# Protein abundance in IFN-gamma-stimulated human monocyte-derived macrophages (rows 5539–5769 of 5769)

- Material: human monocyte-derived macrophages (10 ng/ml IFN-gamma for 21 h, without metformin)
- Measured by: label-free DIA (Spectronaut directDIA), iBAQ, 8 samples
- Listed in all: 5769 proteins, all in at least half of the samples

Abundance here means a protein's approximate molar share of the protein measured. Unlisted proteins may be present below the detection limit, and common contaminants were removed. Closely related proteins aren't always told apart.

5539. FRMD4A – FERM domain-containing protein 4A | 0.34 ppm
5540. ATP7A – Copper-transporting ATPase 1 | 0.34 ppm
5541. ARID4B – AT-rich interactive domain-containing protein 4B | 0.34 ppm
5542. ATRX – Transcriptional regulator ATRX | 0.33 ppm
5543. DENND4A – C-myc promoter-binding protein | 0.33 ppm
5544. NCAPG – Condensin complex subunit 3 | 0.33 ppm
5545. ZC3H12A – Endoribonuclease ZC3H12A | 0.33 ppm
5546. HDAC10 – Polyamine deacetylase HDAC10 | 0.33 ppm
5547. MRS2 – Magnesium transporter MRS2 homolog, mitochondrial | 0.32 ppm
5548. MIB1 – E3 ubiquitin-protein ligase MIB1 | 0.32 ppm
5549. PIK3CB – Phosphatidylinositol 4,5-bisphosphate 3-kinase catalytic subunit beta isoform | 0.32 ppm
5550. CDKAL1 – Threonylcarbamoyladenosine tRNA methylthiotransferase | 0.32 ppm
5551. ZCCHC2 – Zinc finger CCHC domain-containing protein 2 | 0.32 ppm
5552. PPCDC – Phosphopantothenoylcysteine decarboxylase | 0.32 ppm
5553. ADNP – Activity-dependent neuroprotector homeobox protein | 0.32 ppm
5554. SOS1 – Son of sevenless homolog 1 | 0.32 ppm
5555. KIFAP3 – Kinesin-associated protein 3 | 0.32 ppm
5556. ACVRL1 – Activin receptor type-1-like | 0.32 ppm
5557. SULT1B1 – Sulfotransferase 1B1 | 0.32 ppm
5558. GAN – Gigaxonin | 0.31 ppm
5559. MTMR12 – Myotubularin-related protein 12 | 0.31 ppm
5560. TERT – Telomerase reverse transcriptase | 0.31 ppm
5561. TP53BP2 – Apoptosis-stimulating of p53 protein 2 | 0.31 ppm
5562. INTS8 – Integrator complex subunit 8 | 0.31 ppm
5563. TUBGCP6 – Gamma-tubulin complex component 6 | 0.31 ppm
5564. SMG1 – Serine/threonine-protein kinase SMG1 | 0.31 ppm
5565. RBM6 – RNA-binding protein 6 | 0.31 ppm
5566. HELZ – Probable helicase with zinc finger domain | 0.31 ppm
5567. VKORC1L1 – Vitamin K epoxide reductase complex subunit 1-like protein 1 | 0.31 ppm
5568. DOCK1 – Dedicator of cytokinesis protein 1 | 0.31 ppm
5569. RPS6KB2 – Ribosomal protein S6 kinase beta-2 | 0.3 ppm
5570. PPIC – Peptidyl-prolyl cis-trans isomerase C | 0.3 ppm
5571. STAP1 – Signal-transducing adaptor protein 1 | 0.3 ppm
5572. ATP8B4 – Probable phospholipid-transporting ATPase IM | 0.3 ppm
5573. CSF1R – Macrophage colony-stimulating factor 1 receptor | 0.3 ppm
5574. AKAP17A – A-kinase anchor protein 17A | 0.29 ppm
5575. NCOR2 – Nuclear receptor corepressor 2 | 0.29 ppm
5576. AHCTF1 – Protein ELYS | 0.29 ppm
5577. UBASH3A – Ubiquitin-associated and SH3 domain-containing protein A | 0.29 ppm
5578. RPAP1 – RNA polymerase II-associated protein 1 | 0.29 ppm
5579. RALGAPA1 – Ral GTPase-activating protein subunit alpha-1 | 0.29 ppm
5580. NF1 – Neurofibromin | 0.29 ppm
5581. CNOT6L – CCR4-NOT transcription complex subunit 6-like | 0.29 ppm
5582. SPEN – Msx2-interacting protein | 0.29 ppm
5583. FAM20A – Pseudokinase FAM20A | 0.28 ppm
5584. RERE – Arginine-glutamic acid dipeptide repeats protein | 0.28 ppm
5585. DDX51 – ATP-dependent RNA helicase DDX51 | 0.28 ppm
5586. SPHK2 – Sphingosine kinase 2 | 0.28 ppm
5587. MCUR1 – Mitochondrial calcium uniporter regulator 1 | 0.28 ppm
5588. NEK1 – Serine/threonine-protein kinase Nek1 | 0.28 ppm
5589. TTC7B – Tetratricopeptide repeat protein 7B | 0.28 ppm
5590. LLGL1 – Lethal(2) giant larvae protein homolog 1 | 0.28 ppm
5591. POLA2 – DNA polymerase alpha subunit B | 0.28 ppm
5592. KRI1 – Protein KRI1 homolog | 0.27 ppm
5593. ANAPC1 – Anaphase-promoting complex subunit 1 | 0.27 ppm
5594. UNC13C – Protein unc-13 homolog C | 0.27 ppm
5595. GABBR1 – Gamma-aminobutyric acid type B receptor subunit 1 | 0.27 ppm
5596. FHIP1B – FHF complex subunit HOOK-interacting protein 1B | 0.27 ppm
5597. ECSIT – Evolutionarily conserved signaling intermediate in Toll pathway, mitochondrial | 0.27 ppm
5598. MTA1 – Metastasis-associated protein MTA1 | 0.27 ppm
5599. PHRF1 – PHD and RING finger domain-containing protein 1 | 0.26 ppm
5600. BTN3A2 – Butyrophilin subfamily 3 member A2 | 0.26 ppm
5601. MAP4K3 – Mitogen-activated protein kinase kinase kinase kinase 3 | 0.26 ppm
5602. PNO1 – RNA-binding protein PNO1 | 0.26 ppm
5603. TAGAP – T-cell activation Rho GTPase-activating protein | 0.26 ppm
5604. UBE4B – Ubiquitin conjugation factor E4 B | 0.26 ppm
5605. DSN1 – Kinetochore-associated protein DSN1 homolog | 0.26 ppm
5606. CROT – Peroxisomal carnitine O-octanoyltransferase | 0.25 ppm
5607. MRC2 – C-type mannose receptor 2 | 0.25 ppm
5608. PUM2 – Pumilio homolog 2 | 0.25 ppm
5609. FBXO3 – F-box only protein 3 | 0.25 ppm
5610. GCFC2 – Intron Large complex component GCFC2 | 0.25 ppm
5611. THBS1 – Thrombospondin-1 | 0.25 ppm
5612. MYH3 – Myosin-3 | 0.24 ppm
5613. PAN3 – PAN2-PAN3 deadenylation complex subunit PAN3 | 0.24 ppm
5614. ANKRD28 – Serine/threonine-protein phosphatase 6 regulatory ankyrin repeat subunit A | 0.24 ppm
5615. ERCC5 – DNA excision repair protein ERCC-5 | 0.24 ppm
5616. KRIT1 – Krev interaction trapped protein 1 | 0.24 ppm
5617. SEMA4B – Semaphorin-4B | 0.24 ppm
5618. LAG3 – Lymphocyte activation gene 3 protein | 0.24 ppm
5619. IP6K1 – Inositol hexakisphosphate kinase 1 | 0.24 ppm
5620. TIAM1 – Rho guanine nucleotide exchange factor TIAM1 | 0.23 ppm
5621. SERPINB7 – Serpin B7 | 0.23 ppm
5622. MAST3 – Microtubule-associated serine/threonine-protein kinase 3 | 0.23 ppm
5623. ATRN – Attractin | 0.23 ppm
5624. FOSL2 – Fos-related antigen 2 | 0.23 ppm
5625. DDX20 – Probable ATP-dependent RNA helicase DDX20 | 0.23 ppm
5626. NUP42 – Nucleoporin NUP42 | 0.23 ppm
5627. CHEK2 – Serine/threonine-protein kinase Chk2 | 0.22 ppm
5628. MLH1 – DNA mismatch repair protein Mlh1 | 0.22 ppm
5629. RFX5 – DNA-binding protein RFX5 | 0.22 ppm
5630. TARBP1 – tRNA (guanosine(18)-2'-O)-methyltransferase TARBP1 | 0.22 ppm
5631. BRAT1 – Integrator complex assembly factor BRAT1 | 0.22 ppm
5632. RPP40 – Ribonuclease P protein subunit p40 | 0.22 ppm
5633. HDAC4 – Histone deacetylase 4 | 0.22 ppm
5634. KIAA1614 – Uncharacterized protein KIAA1614 | 0.22 ppm
5635. CD163L1 – Scavenger receptor cysteine-rich type 1 protein M160 | 0.22 ppm
5636. CEP131 – Centrosomal protein of 131 kDa | 0.22 ppm
5637. TLR5 – Toll-like receptor 5 | 0.22 ppm
5638. SRCAP – Helicase SRCAP | 0.21 ppm
5639. PJA2 – E3 ubiquitin-protein ligase Praja-2 | 0.21 ppm
5640. RAB38 – Ras-related protein Rab-38 | 0.21 ppm
5641. ZNF267 – Zinc finger protein 267 | 0.21 ppm
5642. BUD13 – BUD13 homolog | 0.2 ppm
5643. UTP6 – U3 small nucleolar RNA-associated protein 6 homolog | 0.2 ppm
5644. EHMT1 – Histone-lysine N-methyltransferase EHMT1 | 0.2 ppm
5645. KIF16B – Kinesin-like protein KIF16B | 0.2 ppm
5646. RFC3 – Replication factor C subunit 3 | 0.2 ppm
5647. KNTC1 – Kinetochore-associated protein 1 | 0.2 ppm
5648. HELB – DNA helicase B | 0.2 ppm
5649. AZI2 – 5-azacytidine-induced protein 2 | 0.2 ppm
5650. CCNT1 – Cyclin-T1 | 0.2 ppm
5651. ZMIZ1 – Zinc finger MIZ domain-containing protein 1 | 0.2 ppm
5652. FAM111A – Serine protease FAM111A | 0.2 ppm
5653. KIF1C – Kinesin-like protein KIF1C | 0.19 ppm
5654. HACE1 – E3 ubiquitin-protein ligase HACE1 | 0.19 ppm
5655. EIF2D – Eukaryotic translation initiation factor 2D | 0.19 ppm
5656. KDM4B – Lysine-specific demethylase 4B | 0.19 ppm
5657. PHF3 – PHD finger protein 3 | 0.19 ppm
5658. USP33 – Ubiquitin carboxyl-terminal hydrolase 33 | 0.19 ppm
5659. USP40 – Ubiquitin carboxyl-terminal hydrolase 40 | 0.19 ppm
5660. SETD1A – Histone-lysine N-methyltransferase SETD1A | 0.19 ppm
5661. MICAL2 – [F-actin]-monooxygenase MICAL2 | 0.18 ppm
5662. NEXMIF – Neurite extension and migration factor | 0.18 ppm
5663. ANKIB1 – Ankyrin repeat and IBR domain-containing protein 1 | 0.18 ppm
5664. SPIRE1 – Protein spire homolog 1 | 0.18 ppm
5665. RAPGEF6 – Rap guanine nucleotide exchange factor 6 | 0.18 ppm
5666. CIC – Protein capicua homolog | 0.18 ppm
5667. NOM1 – Nucleolar MIF4G domain-containing protein 1 | 0.17 ppm
5668. AFDN – Afadin | 0.17 ppm
5669. CDC123 – Translation initiation factor eIF2 assembly protein | 0.17 ppm
5670. TTC27 – Tetratricopeptide repeat protein 27 | 0.17 ppm
5671. PIK3R2 – Phosphatidylinositol 3-kinase regulatory subunit beta | 0.17 ppm
5672. BRD1 – Bromodomain-containing protein 1 | 0.17 ppm
5673. RRAGD – Ras-related GTP-binding protein D | 0.16 ppm
5674. SLC41A2 – Solute carrier family 41 member 2 | 0.16 ppm
5675. TANGO6 – Transport and Golgi organization protein 6 homolog | 0.16 ppm
5676. HEATR6 – HEAT repeat-containing protein 6 | 0.16 ppm
5677. BRD7 – Bromodomain-containing protein 7 | 0.16 ppm
5678. PLCH1 – 1-phosphatidylinositol 4,5-bisphosphate phosphodiesterase eta-1 | 0.16 ppm
5679. PEX5 – Peroxisomal targeting signal 1 receptor | 0.15 ppm
5680. PAXBP1 – PAX3- and PAX7-binding protein 1 | 0.15 ppm
5681. DHX57 – Putative ATP-dependent RNA helicase DHX57 | 0.15 ppm
5682. NDST2 – Bifunctional heparan sulfate N-deacetylase/N-sulfotransferase 2 | 0.15 ppm
5683. UAP1 – UDP-N-acetylhexosamine pyrophosphorylase | 0.15 ppm
5684. CTSG – Cathepsin G | 0.15 ppm
5685. SUGP2 – SURP and G-patch domain-containing protein 2 | 0.15 ppm
5686. NOTCH1 – Neurogenic locus notch homolog protein 1 | 0.15 ppm
5687. COL6A1 – Collagen alpha-1(VI) chain | 0.15 ppm
5688. INO80 – Chromatin-remodeling ATPase INO80 | 0.15 ppm
5689. ARAP2 – Arf-GAP with Rho-GAP domain, ANK repeat and PH domain-containing protein 2 | 0.15 ppm
5690. GTF2H1 – General transcription factor IIH subunit 1 | 0.15 ppm
5691. ANKH – Mineralization regulator ANKH | 0.14 ppm
5692. EHMT2 – Histone-lysine N-methyltransferase EHMT2 | 0.14 ppm
5693. MAPK8 – Mitogen-activated protein kinase 8 | 0.14 ppm
5694. CHURC1 – Protein Churchill | 0.14 ppm
5695. DCAF5 – DDB1- and CUL4-associated factor 5 | 0.13 ppm
5696. EIF4ENIF1 – Eukaryotic translation initiation factor 4E transporter | 0.13 ppm
5697. HIVEP2 – Transcription factor HIVEP2 | 0.13 ppm
5698. NCAPD2 – Condensin complex subunit 1 | 0.13 ppm
5699. SIGLEC10 – Sialic acid-binding Ig-like lectin 10 | 0.13 ppm
5700. VARS2 – Valine--tRNA ligase, mitochondrial | 0.13 ppm
5701. LVRN – Aminopeptidase Q | 0.13 ppm
5702. TAF4 – Transcription initiation factor TFIID subunit 4 | 0.13 ppm
5703. AATF – Protein AATF | 0.13 ppm
5704. ATF2 – Cyclic AMP-dependent transcription factor ATF-2 | 0.13 ppm
5705. AFF4 – AF4/FMR2 family member 4 | 0.12 ppm
5706. COL1A1 – Collagen alpha-1(I) chain | 0.12 ppm
5707. MAPKAP1 – Target of rapamycin complex 2 subunit MAPKAP1 | 0.12 ppm
5708. LZTR1 – Leucine-zipper-like transcriptional regulator 1 | 0.12 ppm
5709. ARID2 – AT-rich interactive domain-containing protein 2 | 0.12 ppm
5710. AGRN – Agrin | 0.12 ppm
5711. NFX1 – Transcriptional repressor NF-X1 | 0.11 ppm
5712. CD300E – CMRF35-like molecule 2 | 0.11 ppm
5713. APTX – Aprataxin | 0.11 ppm
5714. HERC2 – E3 ubiquitin-protein ligase HERC2 | 0.1 ppm
5715. ATP11B – Phospholipid-transporting ATPase IF | 0.1 ppm
5716. ASNS – Asparagine synthetase [glutamine-hydrolyzing] | 0.1 ppm
5717. NLRC5 – Protein NLRC5 | 0.1 ppm
5718. XPR1 – Solute carrier family 53 member 1 | 0.099 ppm
5719. KDM1B – Lysine-specific histone demethylase 2 | 0.098 ppm
5720. ATG2A – Autophagy-related protein 2 homolog A | 0.097 ppm
5721. RGL2 – Ral guanine nucleotide dissociation stimulator-like 2 | 0.096 ppm
5722. SETX – Probable helicase senataxin | 0.096 ppm
5723. PRORP – Mitochondrial ribonuclease P catalytic subunit | 0.095 ppm
5724. ARAP3 – Arf-GAP with Rho-GAP domain, ANK repeat and PH domain-containing protein 3 | 0.093 ppm
5725. CAMK2A – Calcium/calmodulin-dependent protein kinase type II subunit alpha | 0.092 ppm
5726. ST14 – Suppressor of tumorigenicity 14 protein | 0.091 ppm
5727. DOCK6 – Dedicator of cytokinesis protein 6 | 0.09 ppm
5728. LONP2 – Lon protease homolog 2, peroxisomal | 0.089 ppm
5729. ARHGAP5 – Rho GTPase-activating protein 5 | 0.088 ppm
5730. SETDB1 – Histone-lysine N-methyltransferase SETDB1 | 0.087 ppm
5731. MTNAP1 – Mitochondrial nucleoid-associated protein 1 | 0.087 ppm
5732. GFOD1 – Glucose-fructose oxidoreductase domain-containing protein 1 | 0.085 ppm
5733. CHSY1 – Chondroitin sulfate synthase 1 | 0.084 ppm
5734. CD72 – B-cell differentiation antigen CD72 | 0.079 ppm
5735. LRRC14 – Leucine-rich repeat-containing protein 14 | 0.078 ppm
5736. DDHD2 – Triacylglycerol hydrolase DDHD2 | 0.076 ppm
5737. MAU2 – MAU2 chromatid cohesion factor homolog | 0.074 ppm
5738. CTIF – CBP80/20-dependent translation initiation factor | 0.073 ppm
5739. URB1 – Nucleolar pre-ribosomal-associated protein 1 | 0.072 ppm
5740. SRGAP1 – SLIT-ROBO Rho GTPase-activating protein 1 | 0.072 ppm
5741. ESF1 – ESF1 homolog | 0.067 ppm
5742. CREBBP – CREB-binding protein | 0.067 ppm
5743. ABCC10 – ATP-binding cassette sub-family C member 10 | 0.067 ppm
5744. ACAD10 – Acyl-CoA dehydrogenase family member 10 | 0.065 ppm
5745. RBBP6 – E3 ubiquitin-protein ligase RBBP6 | 0.065 ppm
5746. TFB2M – Dimethyladenosine transferase 2, mitochondrial | 0.065 ppm
5747. RASAL1 – RasGAP-activating-like protein 1 | 0.062 ppm
5748. NOD2 – Nucleotide-binding oligomerization domain-containing protein 2 | 0.057 ppm
5749. BRD9 – Bromodomain-containing protein 9 | 0.057 ppm
5750. RAD1 – Cell cycle checkpoint protein RAD1 | 0.056 ppm
5751. FERMT2 – Fermitin family homolog 2 | 0.056 ppm
5752. TTI1 – TELO2-interacting protein 1 homolog | 0.054 ppm
5753. TRAF3IP2 – E3 ubiquitin ligase TRAF3IP2 | 0.053 ppm
5754. EHBP1 – EH domain-binding protein 1 | 0.051 ppm
5755. CHD1 – Chromodomain-helicase-DNA-binding protein 1 | 0.048 ppm
5756. EP400 – E1A-binding protein p400 | 0.047 ppm
5757. UTP20 – Small subunit processome component 20 homolog | 0.046 ppm
5758. PIWIL3 – Piwi-like protein 3 | 0.046 ppm
5759. ZNF579 – Zinc finger protein 579 | 0.042 ppm
5760. ALG12 – Dol-P-Man:Man(7)GlcNAc(2)-PP-Dol alpha-1,6-mannosyltransferase | 0.039 ppm
5761. MED12 – Mediator of RNA polymerase II transcription subunit 12 | 0.037 ppm
5762. ZNF654 – Zinc finger protein 654 | 0.029 ppm
5763. GPC4 – Glypican-4 | 0.028 ppm
5764. ANKRD27 – Ankyrin repeat domain-containing protein 27 | 0.023 ppm
5765. VPS13D – Intermembrane lipid transfer protein VPS13D | 0.023 ppm
5766. DEPDC5 – GATOR1 complex protein DEPDC5 | 0.023 ppm
5767. TTI2 – TELO2-interacting protein 2 | 0.016 ppm
5768. LYST – Lysosomal-trafficking regulator | 0.016 ppm
5769. PCNT – Pericentrin | 0.007 ppm